## Rattus norvegicus Synaptonemal complex central element protein 1 (Syce1) [Q5XHZ2]

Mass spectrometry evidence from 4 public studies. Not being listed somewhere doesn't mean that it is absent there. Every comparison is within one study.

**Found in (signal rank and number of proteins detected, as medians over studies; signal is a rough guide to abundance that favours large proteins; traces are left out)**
• spermatids	rank 1000 of 4200 (1 study)
• spermatocytes	rank 1200 of 4300 (1 study)
• testis	rank 1600 of 2900 (3 studies, 1300 to 1700)

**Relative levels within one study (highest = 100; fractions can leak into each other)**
• testis 100

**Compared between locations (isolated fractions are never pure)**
• testis vs liver, both fresh frozen [Rattus norvegicus]: quantified only in testis frozen (n=4)
• testis vs kidney [Rattus norvegicus]: quantified only in testis (n=4)